**Mus musculus Lymphocyte antigen 6H (Ly6h) [Q9WUC3]**

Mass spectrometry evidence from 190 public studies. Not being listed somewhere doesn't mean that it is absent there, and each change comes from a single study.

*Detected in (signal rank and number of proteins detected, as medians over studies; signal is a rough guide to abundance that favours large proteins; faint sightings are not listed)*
• cerebrospinal fluid; #70 of 1100 (7 studies, 52 to 190)
• hypothalamus; #320 of 5000 (8 studies, middle half 270 to 400)
• frontal cortex; #490 of 4000 (2 studies, 280 to 700)
• striatum; #540 of 4700 (9 studies, middle half 440 to 860)
• circle of Willis; #530 of 4000 (1 study)
• hippocampal neurons; #860 of 7300 (2 studies, 410 to 1300)
• corpus callosum; #770 of 5100 (2 studies, 600 to 940)
• hippocampus; #780 of 4200 (44 studies, middle half 520 to 1300)
• medial forebrain bundle; #460 of 1500 (1 study)
• nucleus accumbens; #530 of 1700 (4 studies, 330 to 1600)
• ventral mesencephalon; #500 of 1500 (1 study)
• cerebral cortex; #910 of 4800 (14 studies, middle half 550 to 1800)
• cortex; #760 of 3400 (4 studies, 430 to 3300)
• suprachiasmatic nucleus; #510 of 1500 (1 study)
• ventral tegmental area; #780 of 3200 (1 study)
• caudate putamen; #550 of 1500 (1 study)
• thalamus; #1000 of 5200 (2 studies, 620 to 1500)
• prefrontal cortex; #1100 of 5600 (4 studies, 870 to 1800)
• dentate gyrus; #930 of 3800 (2 studies, 570 to 1300)
• brain; #1100 of 5100 (39 studies, middle half 530 to 1500)
• olfactory bulb; #1200 of 5200 (2 studies, 320 to 2100)
• spinal cord; #1200 of 5300 (2 studies, 700 to 1800)
• cortical neurons; #1200 of 4800 (8 studies, middle half 550 to 1900)
• motor cortex; #800 of 2100 (1 study)
• brainstem; #1300 of 5000 (2 studies, 650 to 1900)
• medial prefrontal cortex; #920 of 2400 (1 study)
• cortico-hippocampal neurons; #1600 of 3800 (1 study)
• cerebral microvessels; #1300 of 2300 (1 study)
• cerebellum; #2200 of 6300 (6 studies, 1400 to 3800)
• cultured hippocampal neurons; #1900 of 4400 (1 study)
• mixed forebrain culture; #1700 of 3300 (1 study)
• retina; #2800 of 6900 (2 studies, 2700 to 3000)
• cortical neurons (Mus musculus with West Nile virus); #2500 of 4800 (1 study)
• hippocampal CA pyramidal cell layer; #2200 of 3800 (1 study)
• embryonic cerebral cortex; #2800 of 6200 (2 studies, 1700 to 3900)
• neural progenitor cells; #2900 of 6300 (1 study)
• dentate gyrus granule cell layer; #2300 of 3700 (1 study)
• hippocampal graft (Homo sapiens with Mus musculus); #3700 of 7600 (1 study)
• brain endothelial cells; #3200 of 5500 (1 study)
• neural retina; #3300 of 5300 (1 study)
• embryo head; #3900 of 7400 (1 study)
• primary neurons; #4800 of 9200 (1 study)
• microglia; #4600 of 7700 (2 studies, 4000 to 5300)

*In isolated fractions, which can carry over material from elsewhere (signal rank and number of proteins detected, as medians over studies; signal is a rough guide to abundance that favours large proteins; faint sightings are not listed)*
• cortical neuron neurites, neurites; #74 of 4500 (1 study)
• cortical neuron soma, soma; #160 of 5800 (1 study)
• hippocampus, synaptic membranes; #170 of 2900 (1 study)
• cerebral cortex, synaptosomes; #490 of 8100 (1 study)
• hippocampus, synaptosomes; #370 of 4000 (4 studies, 160 to 720)
• inferior colliculus, synaptosome-enriched P2 fraction; #430 of 4700 (1 study)
• striatum, synaptic membranes; #340 of 2700 (2 studies, 280 to 400)
• brain, myelin; #250 of 1300 (2 studies, 180 to 330)
• frontal cortex, synaptosomes; #380 of 3000 (1 study)
• prefrontal cortex, synaptic membranes; #400 of 3100 (1 study)
• brain, extracellular vesicles; #370 of 2100 (3 studies, 190 to 580)
• striatum, crude synaptosomes; #240 of 830 (1 study)
• cerebral cortex, synaptic membranes; #280 of 1100 (1 study)
• striatum, synaptosomes; #760 of 7800 (1 study)
• brain and spinal cord, myelin; #620 of 4400 (1 study)
• hippocampus, autophagic vesicles; #420 of 1800 (1 study)
• brain, mitochondria; #580 of 2700 (2 studies, 570 to 580)
• synaptosomes; #610 of 3000 (1 study)
• hippocampus, FACS-sorted mossy fiber synaptosomes; #570 of 2400 (1 study)
• spinal cord, insoluble fraction; #730 of 3800 (1 study)
• cerebral cortex, cytosol; #1100 of 8200 (1 study)
• brain, membranes; #850 of 3900 (3 studies, 490 to 1200)
• brain, synaptoneurosomes; #910 of 4300 (1 study)
• hippocampus, cytosol; #1300 of 7800 (1 study)

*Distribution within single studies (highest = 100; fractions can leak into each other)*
• telencephalon 100, heart 26, skeletal muscle 25, cerebellum 24, down to liver 16
• brain 100, kidney 1, liver 1
• cerebral cortex 100, hippocampus 60, cerebellum 18
• brain 100, liver 6, kidney 3
• dorsal spinal cord 100, dorsal root ganglion 5, sciatic nerve 3
• septum 100, hippocampus 81, striatum 74, frontal cortex 62, down to cerebellum 5

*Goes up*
• repetitive mild closed head injury with vehicle vs naive uninjured — brain of adult male C57BL/6 mice — 1.8x (n=4)
• E15.5 vs E14 — neocortex lysate of CD-1 mice — 4.2x (n=3)
• P0 vs E17 — neocortex lysate of CD-1 mice — 1.6x (n=3)
• E17 vs E15.5 — polysome fraction from neocortex of CD-1 mice — 1.6x (n=3)
• proximal tubule megalin deletion vs Cre-negative control, before cardiac arrest and CPR — 24 h urine collections from adult LRP2(fl/fl);apoE-Cre mice — 7.9x (n=2)

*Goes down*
• cyclopiazonic acid (36 h) vs untreated — cranial motor neurons induced from mouse embryonic stem cells — 1.9x (n=2)
• 4 weeks vs 1 week of age — kidney of C57BL/6J mice — quantified only in 1 week (n=10)

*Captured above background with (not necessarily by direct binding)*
• anti-IgLON5 antibody-induced IgLON5 cluster proximity labeling vs control IgG labeling — primary hippocampal neurons from wild-type neonatal mice cultured to DIV12, biotinylated by antibody-guided proximity labeling — 15x (n=4)

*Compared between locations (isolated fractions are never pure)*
• brain capillary fraction vs whole brain lysate — Mus musculus — 16x lower (n=4)
• isolated brain endothelial cells vs full brain tissue — Mus musculus — 20x lower (n=4)
• cerebellum vs hippocampus, males — Mus musculus synaptic membranes — 11x lower (n=4)
• cerebellum vs frontal cortex — Mus musculus — 12x lower (n=8)
• dorsal spinal cord vs dorsal root ganglia — Mus musculus — 22x higher (n=6)
• kidney vs brain — Mus musculus — 130x lower (n=2)
• kidney vs brain — Mus musculus — 36x lower (n=2)
• liver vs brain — Mus musculus — 150x lower (n=2)
• liver vs brain — Mus musculus — 17x lower (n=2)
• telencephalon vs cerebellum — Mus musculus — 3.9x higher (n=4)

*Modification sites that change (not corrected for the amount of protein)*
• S61 phosphorylation (Q9WUC3): pilocarpine-induced status epilepticus vs mock treatment, both 24 h after, diazepam given to both — hippocampus of adult male C57BL/6N mice — 1.7x lower (n=4)
• S62 phosphorylation (Q9WUC3): pilocarpine-induced status epilepticus vs mock treatment, both 24 h after, diazepam given to both — hippocampus of adult male C57BL/6N mice — 1.7x lower (n=4)